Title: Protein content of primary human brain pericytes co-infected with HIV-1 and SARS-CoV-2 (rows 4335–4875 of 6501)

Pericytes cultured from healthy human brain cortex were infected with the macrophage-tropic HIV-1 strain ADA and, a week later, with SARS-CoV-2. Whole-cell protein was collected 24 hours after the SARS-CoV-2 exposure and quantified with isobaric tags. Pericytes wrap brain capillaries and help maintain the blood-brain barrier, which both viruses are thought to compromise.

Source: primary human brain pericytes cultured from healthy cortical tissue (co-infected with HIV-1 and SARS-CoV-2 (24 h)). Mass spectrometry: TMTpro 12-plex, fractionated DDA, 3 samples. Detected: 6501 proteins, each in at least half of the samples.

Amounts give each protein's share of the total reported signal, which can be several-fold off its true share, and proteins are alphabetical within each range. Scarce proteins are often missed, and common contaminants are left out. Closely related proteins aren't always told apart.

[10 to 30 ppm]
* Protein AAR2 homolog (AAR2)
* Arf-GAP with coiled-coil, ANK repeat and PH domain-containing protein 1 (ACAP1)
* Alpha-actinin-2 (ACTN2)
* Acylphosphatase-2 (ACYP2)
* Arf-GAP domain and FG repeat-containing protein 2 (AGFG2)
* 1-acyl-sn-glycerol-3-phosphate acyltransferase beta (AGPAT2)
* 1-acyl-sn-glycerol-3-phosphate acyltransferase epsilon (AGPAT5)
* Adenylate kinase isoenzyme 6 (AK6)
* A-kinase anchor protein 17A (AKAP17A)
* UDP-N-acetylglucosamine transferase subunit ALG13 (ALG13)
* Serine/threonine-protein phosphatase 6 regulatory ankyrin repeat subunit B (ANKRD44)
* Amyloid beta precursor protein binding family B member 2 (APBB2)
* Arf-GAP with Rho-GAP domain, ANK repeat and PH domain-containing protein 1 (ARAP1)
* Rho GTPase-activating protein 12 (ARHGAP12)
* Rho GTPase-activating protein 22 (ARHGAP22)
* Rho GTPase-activating protein 24 (ARHGAP24)
* Rho guanine nucleotide exchange factor 10-like protein (ARHGEF10L)
* AT-rich interactive domain-containing protein 1B (ARID1B)
* ADP-ribosylation factor-like protein 8A (ARL8A)
* cAMP-regulated phosphoprotein 19 (ARPP19)
* Abnormal spindle-like microcephaly-associated protein (ASPM)
* ATP synthase F(0) complex subunit f, mitochondrial (ATP5MF)
* V-type proton ATPase 116 kDa subunit a 2 (ATP6V0A2)
* ATP synthase mitochondrial F1 complex assembly factor 2 (ATPAF2)
* Zinc-alpha-2-glycoprotein (AZGP1)
* Beta-1,4-glucuronyltransferase 1 (B4GAT1)
* BAR/IMD domain-containing adapter protein 2-like 1 (BAIAP2L1)
* Bromodomain adjacent to zinc finger domain protein 1A (BAZ1A)
* B-cell CLL/lymphoma 7 protein family member C (BCL7C)
* Biogenesis of lysosome-related organelles complex 1 subunit 4 (BLOC1S4)
* Bone morphogenetic protein 1 (BMP1)
* BCL2/adenovirus E1B 19 kDa protein-interacting protein 3 (BNIP3)
* BLOC-1-related complex subunit 6 (BORCS6)
* Bisphosphoglycerate mutase (BPGM)
* Nucleosome-remodeling factor subunit BPTF (BPTF)
* Bromodomain-containing protein 3 (BRD3)
* Biotinidase (BTD)
* 18S rRNA (guanine-N(7))-methyltransferase (BUD23)
* Protein Njmu-R1 (C17orf75)
* C1GALT1-specific chaperone 1 (C1GALT1C1)
* Uncharacterized protein C1orf21 (C1orf21)
* C2 domain-containing protein 2 (C2CD2)
* Calpain-7 (CAPN7)
* Caspase-6 (CASP6)
* Coiled-coil domain-containing protein 167 (CCDC167)
* Coiled-coil domain-containing protein 186 (CCDC186)
* Cyclin-D1-binding protein 1 (CCNDBP1)
* Cyclin-Y (CCNY)
* Pre-mRNA-processing factor 17 (CDC40)
* Cyclin-dependent kinase 2-associated protein 1 (CDK2AP1)
* Cyclin-dependent kinase 4 inhibitor C (CDKN2C)
* Centrosomal protein of 290 kDa (CEP290)
* Choline/ethanolaminephosphotransferase 1 (CEPT1)
* Ceramide synthase 5 (CERS5)
* Complement factor H (CFH)
* Chromodomain-helicase-DNA-binding protein 2 (CHD2)
* Serine/threonine-protein kinase Chk2 (CHEK2)
* Protein CIP2A (CIP2A)
* Cip1-interacting zinc finger protein (CIZ1)
* Cyclin-dependent kinases regulatory subunit 1 (CKS1B)
* CLIP-associating protein 2 (CLASP2)
* Bis(monoacylglycero)phosphate synthase CLN5 (CLN5)
* Polyribonucleotide 5'-hydroxyl-kinase Clp1 (CLP1)
* CCR4-NOT transcription complex subunit 10 (CNOT10)
* Cannabinoid receptor 1 (CNR1)
* COMM domain-containing protein 5 (COMMD5)
* COMM domain-containing protein 8 (COMMD8)
* Coatomer subunit zeta-2 (COPZ2)
* Coronin-2B (CORO2B)
* Cytochrome c oxidase assembly protein COX11, mitochondrial (COX11)
* Cytochrome c oxidase assembly protein COX20, mitochondrial (COX20)
* Carboxypeptidase Q (CPQ)
* Protein CREG1 (CREG1)
* Cysteine-rich protein 2 (CRIP2)
* Alpha-crystallin B chain (CRYAB)
* Very large A-kinase anchor protein (CRYBG3)
* Casein kinase I isoform gamma-3 (CSNK1G3)
* Cysteine and glycine-rich protein 2 (CSRP2)
* CTD small phosphatase-like protein 2 (CTDSPL2)
* Uncharacterized protein CXorf38 (CXorf38)
* Death domain-associated protein 6 (DAXX)
* DDB1- and CUL4-associated factor 11 (DCAF11)
* DDB1- and CUL4-associated factor 16 (DCAF16)
* Dephospho-CoA kinase domain-containing protein (DCAKD)
* Discoidin, CUB and LCCL domain-containing protein 2 (DCBLD2)
* Serine/threonine-protein kinase DCLK3 (DCLK3)
* Dynactin subunit 5 (DCTN5)
* DCN1-like protein 4 (DCUN1D4)
* ATP-dependent RNA helicase DDX19A (DDX19A)
* ATP-dependent RNA helicase DDX51 (DDX51)
* ATP-dependent RNA helicase DDX55 (DDX55)
* Pre-mRNA-splicing factor ATP-dependent RNA helicase PRP16 (DHX38)
* ATP-dependent RNA helicase DHX58 (DHX58)
* Divergent protein kinase domain 2A (DIPK2A)
* Distal membrane-arm assembly complex protein 2 (DMAC2)
* DnaJ homolog subfamily B member 14 (DNAJB14)
* DnaJ homolog subfamily C member 21 (DNAJC21)
* Dedicator of cytokinesis protein 1 (DOCK1)
* Dedicator of cytokinesis protein 9 (DOCK9)
* Dolichol-phosphate mannosyltransferase subunit 3 (DPM3)
* Dysbindin (DTNBP1)
* Dual specificity protein phosphatase 12 (DUSP12)
* Selenocysteine-specific elongation factor (EEFSEC)
* Ephrin-B1 (EFNB1)
* Histone-lysine N-methyltransferase EHMT1 (EHMT1)
* Histone-lysine N-methyltransferase EHMT2 (EHMT2)
* Very long chain fatty acid elongase 1 (ELOVL1)
* Very long chain fatty acid elongase 5 (ELOVL5)
* Elongator complex protein 3 (ELP3)
* Ribosomal RNA small subunit methyltransferase NEP1 (EMG1)
* Epithelial membrane protein 2 (EMP2)
* Epithelial membrane protein 3 (EMP3)
* Cytosolic endo-beta-N-acetylglucosaminidase (ENGASE)
* Exosome complex component RRP40 (EXOSC3)
* Protein FAM118B (FAM118B)
* Protein FAM76A (FAM76A)
* Fanconi anemia group M protein (FANCM)
* Fibulin-2 (FBLN2)
* F-box/LRR-repeat protein 8 (FBXL8)
* F-box only protein 22 (FBXO22)
* F-box only protein 38 (FBXO38)
* F-BAR and double SH3 domains protein 1 (FCHSD1)
* Formin-binding protein 1 (FNBP1)
* Formin-binding protein 4 (FNBP4)
* Forkhead box protein K2 (FOXK2)
* Alpha-(1,6)-fucosyltransferase (FUT8)
* N-acetylgalactosamine kinase (GALK2)
* Growth arrest-specific protein 6 (GAS6)
* Glutamyl-tRNA(Gln) amidotransferase subunit B, mitochondrial (GATB)
* Glutamyl-tRNA(Gln) amidotransferase subunit C, mitochondrial (GATC)
* 2-amino-3-ketobutyrate coenzyme A ligase, mitochondrial (GCAT)
* Intron Large complex component GCFC2 (GCFC2)
* Gem-associated protein 6 (GEMIN6)
* D-glucuronyl C5-epimerase (GLCE)
* Glioma pathogenesis-related protein 1 (GLIPR1)
* Glycosylated lysosomal membrane protein (GLMP)
* N-acetylglucosamine-1-phosphotransferase subunit gamma (GNPTG)
* GPI-anchor transamidase component GPAA1 (GPAA1)
* G patch domain-containing protein 1 (GPATCH1)
* GPN-loop GTPase 1 (GPN1)
* Protein GPR107 (GPR107)
* Gasdermin-A (GSDMA)
* Eukaryotic peptide chain release factor GTP-binding subunit ERF3B (GSPT2)
* Glutathione S-transferase A4 (GSTA4)
* Glutathione S-transferase theta-2B (GSTT2B)
* Transcription initiation factor IIB (GTF2B)
* General transcription factor 3C polypeptide 2 (GTF3C2)
* HAUS augmin-like complex subunit 3 (HAUS3)
* HCLS1-associated protein X-1 (HAX1)
* Histone deacetylase 3 (HDAC3)
* Guanosine-3',5'-bis(diphosphate) 3'-pyrophosphohydrolase MESH1 (HDDC3)
* Protein HIRA (HIRA)
* HLA class II histocompatibility antigen, DR alpha chain (HLA-DRA)
* HLA class I histocompatibility antigen, alpha chain E (HLA-E)
* Helicase-like transcription factor (HLTF)
* Homer protein homolog 3 (HOMER3)
* GTPase HRas (HRAS)
* Heat shock 70 kDa protein 12A (HSPA12A)
* Alpha-L-iduronidase (IDUA)
* Intraflagellar transport protein 172 homolog (IFT172)
* Intraflagellar transport protein 74 homolog (IFT74)
* Zinc finger protein Aiolos (IKZF3)
* Integrator complex subunit 11 (INTS11)
* Integrator complex subunit 2 (INTS2)
* Integrator complex subunit 6 (INTS6)
* Importin-8 (IPO8)
* Interferon regulatory factor 2 (IRF2)
* T-cell immunomodulatory protein (ITFG1)
* Integral membrane protein 2B (ITM2B)
* Bifunctional arginine demethylase and lysyl-hydroxylase JMJD6 (JMJD6)
* KN motif and ankyrin repeat domain-containing protein 1 (KANK1)
* Calcium-activated potassium channel subunit alpha-1 (KCNMA1)
* BTB/POZ domain-containing adapter for CUL3-mediated RhoA degradation protein 3 (KCTD10)
* Lysine-specific demethylase 2A (KDM2A)
* Sickle tail protein homolog (KIAA1217)
* Kinase D-interacting substrate of 220 kDa (KIDINS220)
* Kinesin-like protein KIF3B (KIF3B)
* GTPase KRas (KRAS)
* L-2-hydroxyglutarate dehydrogenase, mitochondrial (L2HGDH)
* Ragulator complex protein LAMTOR5 (LAMTOR5)
* LanC-like protein 2 (LANCL2)
* Lipid droplet-associated hydrolase (LDAH)
* Galectin-8 (LGALS8)
* Phospholysine phosphohistidine inorganic pyrophosphate phosphatase (LHPP)
* Low-density lipoprotein receptor-related protein 10 (LRP10)
* Volume-regulated anion channel subunit LRRC8E (LRRC8E)
* E3 ubiquitin-protein ligase LRSAM1 (LRSAM1)
* U6 snRNA-associated Sm-like protein LSm1 (LSM1)
* Protein LSM14 homolog B (LSM14B)
* E3 ubiquitin-protein ligase listerin (LTN1)
* Dual specificity mitogen-activated protein kinase kinase 3 (MAP2K3)
* Mitogen-activated protein kinase kinase kinase 6 (MAP3K6)
* Mitogen-activated protein kinase 4 (MAPK4)
* Mitogen-activated protein kinase 7 (MAPK7)
* MAP kinase-activated protein kinase 3 (MAPKAPK3)
* Microtubule-associated protein RP/EB family member 3 (MAPRE3)
* Protein max (MAX)
* Myc-associated zinc finger protein (MAZ)
* Acyl-coenzyme A thioesterase MBLAC2 (MBLAC2)
* Malonyl-CoA-acyl carrier protein transacylase, mitochondrial (MCAT)
* Germinal-center associated nuclear protein (MCM3AP)
* Calcium uniporter regulatory subunit MCUb, mitochondrial (MCUB)
* Chromatin modification-related protein MEAF6 (MEAF6)
* Mediator of RNA polymerase II transcription subunit 16 (MED16)
* Mediator of RNA polymerase II transcription subunit 20 (MED20)
* Melanotransferrin (MELTF)
* Methionine aminopeptidase 1D, mitochondrial (METAP1D)
* Alpha-1,3-mannosyl-glycoprotein 4-beta-N-acetylglucosaminyltransferase B (MGAT4B)
* E3 ubiquitin-protein ligase MGRN1 (MGRN1)
* Microsomal glutathione S-transferase 2 (MGST2)
* Uroporphyrinogen-III synthase (Mgu)
* Mid1-interacting protein 1 (MID1IP1)
* DNA mismatch repair protein Mlh1 (MLH1)
* Target of rapamycin complex subunit LST8 (MLST8)
* Malonyl-CoA decarboxylase, mitochondrial (MLYCD)
* Motile sperm domain-containing protein 2 (MOSPD2)
* Mitochondrial pyruvate carrier 2 (MPC2)
* 55 kDa erythrocyte membrane protein (MPP1)
* Large ribosomal subunit protein bL34m (MRPL34)
* Large ribosomal subunit protein bL35m (MRPL35)
* Large ribosomal subunit protein mL51 (MRPL51)
* Large ribosomal subunit protein mL54 (MRPL54)
* Large ribosomal subunit protein mL63 (MRPL57)
* Small ribosomal subunit protein uS10m (MRPS10)
* Methylsterol monooxygenase 1 (MSMO1)
* Cytochrome c oxidase subunit 3 (MT-CO3)
* NADH-ubiquinone oxidoreductase chain 5 (MT-ND5)
* Metallothionein-1X (MT1X)
* Mitochondrial carrier homolog 1 (MTCH1)
* Protein MTSS 2 (MTSS2)
* Diphosphomevalonate decarboxylase (MVD)
* Mevalonate kinase (MVK)
* Myeloid-associated differentiation marker (MYADM)
* Myelin expression factor 2 (MYEF2)
* Myosin regulatory light polypeptide 9 (MYL9)
* Mitotic-spindle organizing protein 2B (MZT2B)
* N-alpha-acetyltransferase 20 (NAA20)
* N-alpha-acetyltransferase 35, NatC auxiliary subunit (NAA35)
* Glutamine-dependent NAD(+) synthetase (NADSYN1)
* Nuclear distribution protein nudE homolog 1 (NDE1)
* NADH dehydrogenase [ubiquinone] 1 alpha subcomplex subunit 1 (NDUFA1)
* NADH dehydrogenase [ubiquinone] 1 alpha subcomplex subunit 3 (NDUFA3)
* Arginine-hydroxylase NDUFAF5, mitochondrial (NDUFAF5)
* Protein arginine methyltransferase NDUFAF7, mitochondrial (NDUFAF7)
* Neuronal growth regulator 1 (NEGR1)
* Serine/threonine-protein kinase Nek1 (NEK1)
* Serine/threonine-protein kinase Nek7 (NEK7)
* Nuclear envelope integral membrane protein 1 (NEMP1)
* Nuclear factor 1 X-type (NFIX)
* Nuclear transcription factor Y subunit beta (NFYB)
* NHS-like protein 3 (NHSL3)
* Nischarin (NISCH)
* NK-tumor recognition protein (NKTR)
* Notchless protein homolog 1 (NLE1)
* NLR family CARD domain-containing protein 4 (NLRC4)
* Nicotinamide/nicotinic acid mononucleotide adenylyltransferase 1 (NMNAT1)
* Nucleolar protein 12 (NOL12)
* Nucleolar MIF4G domain-containing protein 1 (NOM1)
* Neurogenic locus notch homolog protein 3 (NOTCH3)
* Histone-lysine N-methyltransferase NSD3 (NSD3)
* 5-cytosine rRNA methyltransferase NSUN4 (NSUN4)
* N-terminal Xaa-Pro-Lys N-methyltransferase 1 (NTMT1)
* Iron-sulfur cluster transfer protein NUBPL (NUBPL)
* Acyl-coenzyme A diphosphatase NUDT19 (NUDT19)
* 2'-5'-oligoadenylate synthase 1 (OAS1)
* Centriole and centriolar satellite protein OFD1 (OFD1)
* Origin recognition complex subunit 2 (ORC2)
* ORM1-like protein 2 (ORMDL2)
* Oxysterol-binding protein-related protein 1 (OSBPL1A)
* Oxysterol-binding protein-related protein 3 (OSBPL3)
* Oxysterol-binding protein-related protein 7 (OSBPL7)
* Oncostatin-M-specific receptor subunit beta (OSMR)
* Proteasomal ATPase-associated factor 1 (PAAF1)
* Papilin (PAPLN)
* Probable proline--tRNA ligase, mitochondrial (PARS2)
* Protein PAT1 homolog 1 (PATL1)
* Pre-B-cell leukemia transcription factor 1 (PBX1)
* Retinal rod rhodopsin-sensitive cGMP 3',5'-cyclic phosphodiesterase subunit delta (PDE6D)
* Peptide deformylase, mitochondrial (PDF)
* PDZ domain-containing protein 11 (PDZD11)
* Inactive tyrosine-protein kinase PEAK1 (PEAK1)
* Peroxisomal membrane protein 11A (PEX11A)
* Peroxisomal membrane protein PEX16 (PEX16)
* Peroxisomal biogenesis factor 19 (PEX19)
* Peroxisomal ATPase PEX6 (PEX6)
* Glucose 1,6-bisphosphate synthase (PGM2L1)
* PHD finger protein 14 (PHF14)
* Lysine-specific demethylase PHF2 (PHF2)
* Phosphorylase b kinase gamma catalytic chain, liver/testis isoform (PHKG2)
* Phosphatidylinositol 4,5-bisphosphate 3-kinase catalytic subunit gamma isoform (PIK3CG)
* Phosphatidylinositol 5-phosphate 4-kinase type-2 gamma (PIP4K2C)
* Polycystin-2 (PKD2)
* Plakophilin-3 (PKP3)
* Lysosomal phospholipase A and acyltransferase (PLA2G15)
* Cytosolic phospholipase A2 (PLA2G4A)
* Pleckstrin homology domain-containing family M member 2 (PLEKHM2)
* Phospholipid scramblase 3 (PLSCR3)
* DNA polymerase subunit gamma-1 (POLG)
* DNA-directed RNA polymerases I and III subunit RPAC2 (POLR1D)
* DNA-directed RNA polymerase I subunit RPA43 (POLR1F)
* DNA-directed RNA polymerase II subunit RPB7 (POLR2G)
* DNA-directed RNA polymerase III subunit RPC1 (POLR3A)
* DNA-directed RNA polymerase III subunit RPC3 (POLR3C)
* E3 ubiquitin-protein ligase PPP1R11 (PPP1R11)
* Serine/threonine-protein phosphatase 4 catalytic subunit (PPP4C)
* PR domain zinc finger protein 2 (PRDM2)
* Serine/threonine-protein kinase D1 (PRKD1)
* Pre-mRNA-processing factor 39 (PRPF39)
* Phosphoribosyl pyrophosphate synthase-associated protein 1 (PRPSAP1)
* Proline-rich protein 12 (PRR12)
* Exopolyphosphatase PRUNE1 (PRUNE1)
* Prostamide/prostaglandin F synthase (PRXL2B)
* Presenilin-1 (PSEN1)
* Proteasome activator complex subunit 4 (PSME4)
* Phosphatidylglycerophosphatase and protein-tyrosine phosphatase 1 (PTPMT1)
* Tyrosine-protein phosphatase non-receptor type 9 (PTPN9)
* Putative peptidyl-tRNA hydrolase PTRHD1 (PTRHD1)
* Pumilio homolog 2 (PUM2)
* Poliovirus receptor (PVR)
* PX domain-containing protein kinase-like protein (PXK)
* Rab9 effector protein with kelch motifs (RABEPK)
* Geranylgeranyl transferase type-2 subunit alpha (RABGGTA)
* Ras-related C3 botulinum toxin substrate 3 (RAC3)
* Ras GTPase-activating protein 3 (RASA3)
* Ras GTPase-activating protein nGAP (RASAL2)
* RNA-binding protein 34 (RBM34)
* RNA-binding protein 45 (RBM45)
* RNA-binding protein 7 (RBM7)
* RNA-binding motif, single-stranded-interacting protein 2 (RBMS2)
* RING finger and CHY zinc finger domain-containing protein 1 (RCHY1)
* Replication factor C subunit 1 (RFC1)
* DNA-binding protein RFX5 (RFX5)
* Rhomboid domain-containing protein 2 (RHBDD2)
* Rapamycin-insensitive companion of mTOR (RICTOR)
* Rho-related GTP-binding protein RhoE (RND3)
* E3 ubiquitin-protein ligase RNF123 (RNF123)
* E3 ubiquitin-protein ligase RNF170 (RNF170)
* E3 ubiquitin-protein ligase RNF25 (RNF25)
* Inactive tyrosine-protein kinase transmembrane receptor ROR1 (ROR1)
* Regulatory-associated protein of mTOR (RPTOR)
* Ribonucleoside-diphosphate reductase subunit M2 B (RRM2B)
* Ribosomal RNA processing protein 36 homolog (RRP36)
* Serine/Arginine-related protein 53 (RSRC1)
* Protein SAAL1 (SAAL1)
* Histone deacetylase complex subunit SAP130 (SAP130)
* SCY1-like protein 2 (SCYL2)
* Protein-associating with the carboxyl-terminal domain of ezrin (SCYL3)
* Syndecan-4 (SDC4)
* Splicing regulator SDE2 (SDE2)
* Epimerase family protein SDR39U1 (SDR39U1)
* Selenoprotein M (SELENOM)
* Serine incorporator 1 (SERINC1)
* Histone-lysine N-methyltransferase SETD2 (SETD2)
* SH3 domain-binding protein 2 (SH3BP2)
* Protein Shroom3 (SHROOM3)
* SID1 transmembrane family member 2 (SIDT2)
* Histone RNA hairpin-binding protein (SLBP)
* Monocarboxylate transporter 2 (SLC16A7)
* Sialin (SLC17A5)
* Long-chain fatty acid transport protein 1 (SLC27A1)
* Long-chain fatty acid transport protein 3 (SLC27A3)
* Solute carrier family 38 member 10 (SLC38A10)
* Zinc transporter ZIP10 (SLC39A10)
* Sodium bicarbonate cotransporter 3 (SLC4A7)
* High affinity cationic amino acid transporter 1 (SLC7A1)
* SWI/SNF-related matrix-associated actin-dependent regulator of chromatin subfamily D member 3 (SMARCD3)
* Structural maintenance of chromosomes protein 6 (SMC6)
* Gamma-synuclein (SNCG)
* Sorting nexin-29 (SNX29)
* Sorting nexin-7 (SNX7)
* Son of sevenless homolog 1 (SOS1)
* Ankyrin repeat domain-containing protein SOWAHC (SOWAHC)
* 28S rRNA (uridine-N(3))-methyltransferase (SPOUT1)
* Spectrin beta chain, non-erythrocytic 2 (SPTBN2)
* Tyrosine-protein kinase Srms (SRMS)
* Serine/arginine-rich splicing factor 8 (SRSF8)
* StAR-related lipid transfer protein 7, mitochondrial (STARD7)
* Serine/threonine-protein kinase 25 (STK25)
* Serine/threonine-protein kinase 3 (STK3)
* Syntaxin-3 (STX3)
* Sulfite oxidase, mitochondrial (SUOX)
* Surfeit locus protein 2 (SURF2)
* Sushi domain-containing protein 2 (SUSD2)
* Syncoilin (SYNC)
* SUZ RNA-binding domain-containing (SZRD1)
* TGF-beta-activated kinase 1 and MAP3K7-binding protein 2 (TAB2)
* TRAF family member-associated NF-kappa-B activator (TANK)
* Tax1-binding protein 3 (TAX1BP3)
* TBC1 domain family member 17 (TBC1D17)
* TBC1 domain family member 20 (TBC1D20)
* TBC1 domain family member 4 (TBC1D4)
* TBC1 domain family member 8B (TBC1D8B)
* Tubulin-specific chaperone C (TBCC)
* Thromboxane-A synthase (TBXAS1)
* Trichoplein keratin filament-binding protein (TCHP)
* Teneurin-3 (TENM3)
* Telomeric repeat-binding factor 2 (TERF2)
* Transforming growth factor beta-1 proprotein (TGFB1)
* THO complex subunit 6 (THOC6)
* Mitochondrial import inner membrane translocase subunit Tim10 (TIMM10)
* Metalloproteinase inhibitor 2 (TIMP2)
* Toll-like receptor 2 (TLR2)
* Toll-like receptor 7 (TLR7)
* Bax inhibitor 1 (TMBIM6)
* Transmembrane protein 104 (TMEM104)
* Transmembrane protein 223 (TMEM223)
* Transmembrane protein 237 (TMEM237)
* Transmembrane protein 41B (TMEM41B)
* Proton-transporting V-type ATPase complex assembly regulator TMEM9 (TMEM9)
* Thymosin beta-4 (TMSB4X)
* Tumor necrosis factor alpha-induced protein 8-like protein 3 (TNFAIP8L3)
* Tumor necrosis factor receptor superfamily member 21 (TNFRSF21)
* Transportin-2 (TNPO2)
* Trinucleotide repeat-containing gene 6A protein (TNRC6A)
* Trinucleotide repeat-containing gene 6B protein (TNRC6B)
* Tumor protein p63-regulated gene 1-like protein (TPRG1L)
* TraB domain-containing protein (TRABD)
* TRAF-type zinc finger domain-containing protein 1 (TRAFD1)
* Trafficking protein particle complex subunit 1 (TRAPPC1)
* Trafficking protein particle complex subunit 10 (TRAPPC10)
* Trafficking protein particle complex subunit 13 (TRAPPC13)
* Trafficking protein particle complex subunit 9 (TRAPPC9)
* Tripartite motif-containing protein 26 (TRIM26)
* E3 ubiquitin-protein ligase TRIM33 (TRIM33)
* tRNA (adenine(58)-N(1))-methyltransferase, mitochondrial (TRMT61B)
* Transformation/transcription domain-associated protein (TRRAP)
* Pseudouridylate synthase TRUB1 (TRUB1)
* tRNA-splicing endonuclease subunit Sen34 (TSEN34)
* Tetraspanin-6 (TSPAN6)
* Tetratricopeptide repeat protein 13 (TTC13)
* Tetratricopeptide repeat protein 21B (TTC21B)
* Thioredoxin domain-containing protein 15 (TXNDC15)
* Non-receptor tyrosine-protein kinase TYK2 (TYK2)
* Ubiquitin-associated and SH3 domain-containing protein B (UBASH3B)
* Ubiquitin-conjugating enzyme E2 D1 (UBE2D1)
* UBX domain-containing protein 8 (UBXN8)
* Uridine-cytidine kinase-like 1 (UCKL1)
* E3 ubiquitin-protein ligase UHRF1 (UHRF1)
* Protein unc-119 homolog B (UNC119B)
* RING finger protein unkempt homolog (UNK)
* Regulator of nonsense transcripts 3B (UPF3B)
* Ubiquitin carboxyl-terminal hydrolase 25 (USP25)
* Ubiquitin carboxyl-terminal hydrolase 48 (USP48)
* Ubiquitin carboxyl-terminal hydrolase 54 (USP54)
* UV radiation resistance-associated gene protein (UVRAG)
* Vang-like protein 1 (VANGL1)
* Vasorin (VASN)
* Vacuolar ATPase assembly integral membrane protein VMA21 (VMA21)
* Vam6/Vps39-like protein (VPS39)
* Syndetin (VPS50)
* Serine/threonine-protein kinase VRK2 (VRK2)
* WD repeat-containing protein 13 (WDR13)
* WD repeat-containing protein 20 (WDR20)
* GATOR2 complex protein WDR24 (WDR24)
* WD repeat domain phosphoinositide-interacting protein 4 (WDR45)
* WD repeat domain phosphoinositide-interacting protein 3 (WDR45B)
* WD repeat-containing protein 74 (WDR74)
* WD repeat-containing protein 89 (WDR89)
* WD repeat domain phosphoinositide-interacting protein 2 (WIPI2)
* Protein Wiz (WIZ)
* Protein Wnt-5b (WNT5B)
* YEATS domain-containing protein 4 (YEATS4)
* Protein YIPF3 (YIPF3)
* Protein archease (ZBTB8OS)
* Zinc finger E-box-binding homeobox 1 (ZEB1)
* mRNA decay activator protein ZFP36L2 (ZFP36L2)
* Zinc finger X-chromosomal protein (ZFX)
* Zinc finger protein 24 (ZNF24)
* Zinc finger protein 346 (ZNF346)
* Zinc finger protein 415 (ZNF415)
* Zinc finger protein 579 (ZNF579)

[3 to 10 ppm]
* (Lyso)-N-acylphosphatidylethanolamine lipase (ABHD4)
* AMP deaminase 3 (AMPD3)
* Serine/threonine-protein phosphatase 6 regulatory ankyrin repeat subunit A (ANKRD28)
* Cotranscriptional regulator ARB2A (ARB2A)
* ARL14 effector protein (ARL14EP)
* ADP-ribosylation factor-like protein 6 (ARL6)
* Activating signal cointegrator 1 complex subunit 1 (ASCC1)
* Breast cancer anti-estrogen resistance protein 1 (BCAR1)
* BLOC-1-related complex subunit 5 (BORCS5)
* BSD domain-containing protein 1 (BSDC1)
* BTB/POZ domain-containing protein 2 (BTBD2)
* Protein BUD31 homolog (BUD31)
* Cytoskeleton-associated protein 2 (CKAP2)
* Coronin-7 (CORO7)
* C-myc promoter-binding protein (DENND4A)
* Disks large-associated protein 5 (DLGAP5)
* DmX-like protein 1 (DMXL1)
* Transcription factor E2F5 (E2F5)
* ETS-related transcription factor Elf-1 (ELF1)
* Protein FAM136A (FAM136A)
* GDP-fucose protein O-fucosyltransferase 4 (FUT11)
* GMP reductase 1 (GMPR)
* Glutathione peroxidase 1 (GPX1)
* Huntingtin-interacting protein K (HYPK)
* Insulin-like growth factor 1 receptor (IGF1R)
* Interleukin-18 receptor 1 (IL18R1)
* Importin-13 (IPO13)
* Iron-responsive element-binding protein 2 (IREB2)
* KH homology domain-containing protein 4 (KHDC4)
* Lipoyl synthase, mitochondrial (LIAS)
* Lysophospholipid acyltransferase LPCAT4 (LPCAT4)
* DISP complex protein LRCH3 (LRCH3)
* Tumor necrosis factor receptor superfamily member 3 (LTBR)
* Leucine-zipper-like transcriptional regulator 1 (LZTR1)
* Transcription factor MafG (MAFG)
* Mediator of RNA polymerase II transcription subunit 18 (MED18)
* Adenylyltransferase and sulfurtransferase MOCS3 (MOCS3)
* Small ribosomal subunit protein uS14m (MRPS14)
* Metallothionein-1E (MT1E)
* Nuclear respiratory factor 1 (NRF1)
* Cytosolic Fe-S cluster assembly factor NUBP2 (NUBP2)
* 5-oxoprolinase (OPLAH)
* Osteopetrosis-associated transmembrane protein 1 (OSTM1)
* Membrane-associated phosphatidylinositol transfer protein 1 (PITPNM1)
* RelA-associated inhibitor (PPP1R13L)
* Protein kinase C iota type (PRKCI)
* Ras-related protein Rab-43 (RAB43)
* Regulator of G-protein signaling 10 (RGS10)
* E3 ubiquitin-protein ligase RNF167 (RNF167)
* Retinoic acid receptor RXR-alpha (RXRA)
* SR-related and CTD-associated factor 8 (SCAF8)
* SH3 domain-binding protein 4 (SH3BP4)
* Signal-induced proliferation-associated 1-like protein 3 (SIPA1L3)
* Solute carrier family 2, facilitated glucose transporter member 6 (SLC2A6)
* Ribosome biogenesis protein SLX9 homolog (SLX9)
* Beta-1-syntrophin (SNTB1)
* Protein spinster homolog 1 (SPNS1)
* T-box transcription factor TBX3 (TBX3)
* TRPM8 channel-associated factor 1 (TCAF1)
* Transcriptional enhancer factor TEF-1 (TEAD1)
* Transcription factor AP-4 (TFAP4)
* TNF receptor-associated factor 2 (TRAF2)
* Three-prime repair exonuclease 1 (TREX1)
* tRNA (adenine(58)-N(1))-methyltransferase catalytic subunit TRMT61A (TRMT61A)
* Ubiquitin domain-containing protein 1 (UBTD1)
* Netrin receptor UNC5B (UNC5B)
* Palmitoyltransferase ZDHHC20 (ZDHHC20)
* Zinc finger protein 830 (ZNF830)
* Protein ZNRD2 (ZNRD2)
* Zinc finger SWIM domain-containing protein 8 (ZSWIM8)